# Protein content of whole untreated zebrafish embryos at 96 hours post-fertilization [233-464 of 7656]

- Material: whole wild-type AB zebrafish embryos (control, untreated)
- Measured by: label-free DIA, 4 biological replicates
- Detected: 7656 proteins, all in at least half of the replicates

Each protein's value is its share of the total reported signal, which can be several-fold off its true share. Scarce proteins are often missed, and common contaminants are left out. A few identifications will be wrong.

rank	gene	name	share (%)
233	zgc:92922	Protein transport protein Sec61 subunit beta	0.044
234	elavl1	ELAV-like protein	0.044
235	zgc:65936	40S ribosomal protein S10	0.043
236	fa93f03	Tubulin alpha chain	0.043
237	si:dkey-16k6.1	F-actin-capping protein subunit alpha	0.043
238	rpl19	Large ribosomal subunit protein eL19	0.043
239	cb293	Multifunctional protein ADE2	0.043
240	anp32e	Acidic leucine-rich nuclear phosphoprotein 32 family member E	0.043
241	Y	Proteasome subunit beta	0.043
242	CFL1	Cfl1 protein	0.043
243	zgc:63876	Phosphoglycerate mutase	0.043
244	cai	Protein disulfide-isomerase A4	0.042
245	zgc:111817	Large ribosomal subunit protein eL14	0.042
246	fa22h09	T-complex protein 1 subunit theta	0.042
247	fi38g05	Myosin heavy chain 4	0.042
248	fc08e02	Myomesin 2a	0.041
249	wu:fa91d03	Large ribosomal subunit protein uL11	0.041
250	cpn10	10 kDa heat shock protein, mitochondrial isoform 1	0.041
251	fa12d03	Nucleolin	0.041
252	hnrnpu	Heterogeneous nuclear ribonucleoprotein U	0.041
253	rpl10a	Large ribosomal subunit protein uL1	0.041
254	FLOT1	Flotillin	0.04
255	aldocb	Fructose-bisphosphate aldolase C-B	0.04
256	atp5e	ATP synthase F1 subunit epsilon	0.04
257	wbscr1	Eukaryotic translation initiation factor 4H	0.04
258	fb14h09	Tyrosine 3-monooxygenase/tryptophan 5-monooxygenase activation protein, zeta polypeptide	0.04
259	cs	Citrate synthase, mitochondrial	0.039
260	cb87	Peptidyl-prolyl cis-trans isomerase	0.039
261	ttn.1	Titin isoform X1	0.039
262	ddx39a	RNA helicase	0.038
263	zgc:73404	Cytochrome b-c1 complex subunit 1, mitochondrial	0.038
264	atp5j2	ATP synthase subunit f, mitochondrial	0.038
265	zgc:171772	60S ribosomal protein L37a	0.038
266	cox7a2l	Cytochrome c oxidase subunit 7A2-like, mitochondrial	0.038
267	fa99h07	Periostin isoform X1	0.038
268	psma6a	Proteasome subunit alpha type	0.037
269	cast	Calpastatin	0.037
270	zgc:171719	Tropomyosin 1-1	0.037
271	zgc:110021	Crystallin, gamma MX,-like 2	0.037
272	wu:fa10e03	Aconitate hydratase, mitochondrial	0.037
273	aep1	Aerolysin-like protein	0.037
274	rps27l	40S ribosomal protein S27	0.037
275	zgc:92720	Crystallin, beta A1b	0.037
276	si:dkey-1m11.1	High mobility group box 1b	0.037
277	zgc:92726	Proteasome subunit alpha type	0.036
278	zgc:92371	60S ribosomal protein L39	0.036
279	bck	creatine kinase	0.036
280	zgc:103524	ribose-5-phosphate isomerase	0.036
281	fc06g01	Lamin B1	0.036
282	MCAD	Medium-chain specific acyl-CoA dehydrogenase, mitochondrial	0.035
283	myh10	Myosin-10 isoform X1	0.035
284	atp5f1c	ATP synthase subunit gamma	0.035
285	si:ch211-239j9.2	Cytochrome c oxidase subunit 6C	0.035
286	fb95c03	Actinin alpha 3b	0.035
287	arpc4	Actin-related protein 2/3 complex subunit 4	0.035
288	capzb	F-actin-capping protein subunit beta	0.035
289	eif3g	Eukaryotic translation initiation factor 3 subunit G	0.035
290	zgc:110425	Histone H1	0.035
291	elavl3	ELAV-like protein	0.035
292	wu:fd59b07	Phosphoglycerate kinase	0.034
293	ube1	Ubiquitin-like modifier-activating enzyme 1	0.034
294	COX4I1	Cytochrome c oxidase subunit 4	0.034
295	rpl36a	Large ribosomal subunit protein eL42	0.033
296	wu:fj48b06	T-complex protein 1 subunit gamma	0.033
297	zgc:110736	Hemoglobin beta embryonic-3	0.033
298	wu:fc55h08	Ubiquitin carboxyl-terminal hydrolase	0.033
299	myom2b	Myomesin-2	0.033
300	nsap1	Heterogeneous nuclear ribonucleoprotein Q	0.032
301	fb33d01	Ubiquinol-cytochrome c reductase core protein 2a	0.032
302	ck2a1	Casein kinase II alpha 1 subunit isoform X1	0.032
303	fb37h04	Proliferation-associated 2G4, b	0.031
304	hm:zehn0976	Tyrosine 3-monooxygenase/tryptophan 5-monooxygenase activation protein, beta polypeptide like isoform X1	0.031
305	crygEM2-2	Crystallin gamma EM2-2	0.031
306	MYH7	Slow myosin heavy chain 1	0.031
307	rcc2	Protein RCC2 homolog	0.031
308	ywhaz	14-3-3 protein theta	0.031
309	fj98f01	Adenylyl cyclase-associated protein	0.031
310	fb20g04	26S protease regulatory subunit 10B	0.031
311	fc01g05	Heterogeneous nuclear ribonucleoprotein A0	0.03
312	actn1	Alpha-actinin-1 isoform X5	0.03
313	pspc1	Paraspeckle component 1	0.03
314	prkcbb	Protein kinase C beta type	0.03
315	hm13	Minor histocompatibility antigen H13 isoform X1	0.03
316	zgc:123327	60S ribosomal protein L22	0.03
317	cyc	Cytochrome c	0.03
318	thoc4	THO complex subunit 4	0.03
319	cltca	Clathrin heavy chain	0.03
320	ilf2	Interleukin enhancer-binding factor 2 homolog	0.03
321	pa2g4	Novel protein similar to human proliferation-associated 2G4 protein (PA2G4)	0.03
322	CCT5	T-complex protein 1 subunit epsilon	0.03
323	prr33	Muscle M-line assembly protein unc-89	0.029
324	zp2	Zona pellucida glycoprotein 2, tandem duplicate 3	0.029
325	cgnl1	Cingulin-like 1	0.029
326	wu:fc09e02	Rab GDP dissociation inhibitor	0.029
327	hnrnpa1a	Heterogeneous nuclear ribonucleoprotein A1 isoform X1	0.029
328	zgc:103729	Succinate--CoA ligase	0.029
329	fb78f10	Cytochrome b-c1 complex subunit Rieske, mitochondrial	0.029
330	zgc:136930	Uncharacterized protein isoform X1	0.029
331	dpysl3	Dihydropyrimidinase-related protein 3	0.029
332	eif5a	Eukaryotic translation initiation factor 5A-1	0.029
333	hadh2	3-hydroxyacyl-CoA dehydrogenase type-2	0.028
334	marcksl1b	MARCKS-related protein 1-B	0.028
335	psmb3	Protein disulfide-isomerase	0.028
336	dspg3	Epiphycan	0.028
337	rtn3	Reticulon	0.028
338	wu:fc46h12	Wu:fc46h12 precursor	0.028
339	naca	Nascent polypeptide-associated complex subunit alpha	0.027
340	si:ch211-197g15.1	Heterogeneous nuclear ribonucleoprotein M	0.027
341	zgc:109973	Activated RNA polymerase II transcriptional coactivator p15	0.027
342	zgc:66054	Transaldolase	0.027
343	CH211-265P12.8	26S protease regulatory subunit 6B	0.027
344	wu:fb78a05	Cullin-associated NEDD8-dissociated protein 1	0.027
345	cb1032	Apolipoprotein A-II	0.027
346	tmp4	Tropomyosin 1-1	0.027
347	phb	Prohibitin	0.027
348	ldb3b	LIM domain binding 3 isoform X1	0.027
349	hsp90a.1	Heat shock protein HSP 90-alpha 1	0.027
350	ddx3	RNA helicase	0.027
351	actba	Actin, cytoplasmic 1	0.027
352	mg:cb02g011	Myosin heavy chain 7	0.027
353	ctsl	Im:6910535 protein	0.026
354	igf2bp3	Insulin-like growth factor 2 mRNA-binding protein 3	0.026
355	wu:fa14g03	26S protease regulatory subunit 8	0.026
356	fe38c12	14-3-3 protein epsilon	0.026
357	wu:fb53f05	Actinin, alpha 4	0.026
358	pgam5	Serine/threonine-protein phosphatase PGAM5, mitochondrial	0.026
359	hmgn1a	Non-histone chromosomal protein HMG-17	0.026
360	cb112	Type I keratin E7-like	0.026
361	uqcrc2	Cytochrome b-c1 complex subunit 2, mitochondrial	0.026
362	col1a3	Collagen, type I, alpha 1b precursor	0.025
363	LOC100537765	Ras-related C3 botulinum toxin substrate 1-like	0.025
364	ctnnb1	Catenin beta-1	0.025
365	COTL1	Coactosin-like 1	0.025
366	zgc:56036	3-ketoacyl-CoA thiolase, mitochondrial	0.025
367	zgc:109980	Crygmx protein	0.025
368	LOC108179220	Vimentin-like	0.025
369	vdac3	Voltage-dependent anion-selective channel protein 3 isoform X1	0.025
370	si:dkey-4p15.3	Heat shock cognate 70 kDa protein	0.025
371	cb632	GMP synthase (glutamine-hydrolyzing)	0.025
372	zgc:114188	Small ribosomal subunit protein eS17	0.025
373	H-FABP	Fatty acid-binding protein 3, muscle and heart	0.025
374	srsf1b/srsf1a	Serine/arginine-rich splicing factor 1B	0.024
375	sfrs3a	Serine and arginine-rich-splicing factor 3a	0.024
376	wu:fb39a02	26S protease regulatory subunit 6A isoform X1	0.024
377	zgc:77429	Eukaryotic translation initiation factor 5A	0.024
378	mg:bb03b10	Cytochrome b-c1 complex subunit 8	0.024
379	fetub	Fetuin B	0.024
380	wu:fb18d07	Uncharacterized protein LOC767682	0.024
381	g3bp1	Ras GTPase-activating protein-binding protein 1 isoform X1	0.024
382	col12a1a	Collagen alpha-1(XII) chain isoform X1	0.024
383	snrpe	Small nuclear ribonucleoprotein E	0.024
384	cryba2	Beta A2-crystallin	0.024
385	ywhag1	14-3-3 protein gamma-1	0.024
386	LOC110438452	Vitellogenin-like	0.024
387	im:7137546	Matrilin-4	0.024
388	pfn2	Profilin	0.024
389	wu:fb05d04	Proteasome (Prosome, macropain) 26S subunit, ATPase, 1b	0.024
390	im:6895726	Pyruvate dehydrogenase E1 component subunit alpha	0.024
391	ywhabb	14-3-3 protein beta/alpha-B	0.024
392	wu:fc39d01	Dihydrolipoyllysine-residue succinyltransferase component of 2-oxoglutarate dehydrogenase complex, mitochondrial	0.024
393	mg:bb02g11	ATP synthase subunit	0.024
394	zgc:77262	RNA-binding protein 14	0.024
395	atp6v1ab	H(+)-transporting two-sector ATPase	0.024
396	fb14g10	Hydroxyacyl-Coenzyme A dehydrogenase/3-ketoacyl-Coenzyme A thiolase/enoyl-Coenzyme A hydratase (Trifunctional protein), beta subunit	0.024
397	hnrnpl	Heterogeneous nuclear ribonucleoprotein L2	0.024
398	ldha	L-lactate dehydrogenase A chain	0.023
399	NOP5/NOP58	NOP58 ribonucleoprotein homolog (yeast)	0.023
400	HMGB1	High mobility group box 1a	0.023
401	atp5f1	ATP synthase subunit b	0.023
402	cb908	Acidic leucine-rich nuclear phosphoprotein 32 family member	0.023
403	srsf1a	Serine/arginine-rich splicing factor 1A	0.023
404	ilf3	Interleukin enhancer-binding factor 3 homolog	0.023
405	zgc:65789	T-complex protein 1 subunit delta	0.023
406	eif4a1	ATP-dependent RNA helicase	0.023
407	cb159	Epiplakin 1	0.023
408	ag1		0.023
409	parp1	Poly [ADP-ribose] polymerase 1	0.023
410	zgc:63559	Actinin alpha 3a	0.023
411	aldh4a1	Delta-1-pyrroline-5-carboxylate dehydrogenase, mitochondrial	0.023
412	gapdh-2	Glyceraldehyde-3-phosphate dehydrogenase 2	0.023
413	zgc:86748	Large ribosomal subunit protein uL5	0.023
414	rbbp4/rbbp7	Histone-binding protein RBBP4	0.023
415	im:7159577	SUN domain-containing protein 1	0.023
416	hars	Histidine--tRNA ligase	0.023
417	fb93e02	14-3-3 protein eta	0.023
418	si:dz79f24.2	Importin subunit alpha	0.023
419	bZ1G18.2	Calsequestrin	0.023
420	si:dkey-9l20.3	Uncharacterized protein si:dkey-9l20.3	0.023
421	PCBP2	Pcbp2 protein	0.022
422	atp5h	ATP synthase subunit d, mitochondrial	0.022
423	capza1	F-actin-capping protein subunit alpha	0.022
424	zgc:123210	High mobility group nucleosomal-binding domain 2	0.022
425	apoa4	Apolipoprotein A-IV-like isoform X1	0.022
426	zgc:65861	H1.0 linker histone	0.022
427	crygm2d13	Crystallin, gamma M2d13	0.022
428	zgc:92739	2-iminobutanoate/2-iminopropanoate deaminase	0.022
429	slc4a4a	Anion exchange protein	0.022
430	zgc:110064	Apolipoprotein E precursor	0.022
431	si:ch211-150i13.1	Uncharacterized protein psda isoform X1	0.022
432	pabpc1a	Polyadenylate-binding protein 1A	0.022
433	zgc:92082	Aldehyde dehydrogenase 6 family, member A1	0.022
434	msna	Moesin a	0.022
435	gspt1	G1 to S phase transition 1	0.021
436	zgc:65921	26S proteasome non-ATPase regulatory subunit 2	0.021
437	ak2	Adenylate kinase 2, mitochondrial	0.021
438	wu:fd06h11	Electron transfer flavoprotein subunit alpha	0.021
439	zgc:56068	Glycerophosphodiester phosphodiesterase 1	0.021
440	im:7150988	Golgi-associated plant pathogenesis-related protein 1	0.021
441	zgc:136591	60S ribosomal protein L22-like 1	0.021
442	acat1	Acetyl-CoA acetyltransferase, mitochondrial	0.021
443	zgc:56425	Aspartate aminotransferase	0.021
444	eif3a	Eukaryotic translation initiation factor 3 subunit A	0.021
445	fe36b09	CCHC-type zinc finger, nucleic acid-binding protein a	0.021
446	apoa1a	Apolipoprotein A-Ia	0.021
447	flot2a	Flotillin-2a	0.021
448	hm:zehn1116	Protein S100	0.021
449	got2a	Aspartate aminotransferase, mitochondrial	0.021
450	col12a1b	Collagen alpha-1(XII) chain isoform X1	0.02
451	fabp11	Fatty acid binding protein 11a	0.02
452	zgc:55949	Ubiquitin carboxyl-terminal hydrolase	0.02
453	si:dkey-108k21.11	Histone H2B	0.02
454	im:6908977	Small nuclear ribonucleoprotein Sm D2	0.02
455	im:7139045	Protein kinase C	0.02
456	zgc:92347	Myozenin 1 isoform X1	0.02
457	zgc:56471	26S proteasome non-ATPase regulatory subunit 6	0.02
458	sb:cb97	KH domain-containing, RNA-binding, signal transduction-associated 1b	0.02
459	wu:fa56a07	RNA helicase	0.02
460	gatm	Glycine amidinotransferase, mitochondrial	0.02
461	id:ibd1128	NOVA alternative-splicing regulator 1	0.02
462	fb37h03	creatine kinase	0.02
463	top1l	DNA topoisomerase I	0.02
464	wu:fa06b05	Ubiquitin carboxyl-terminal hydrolase	0.02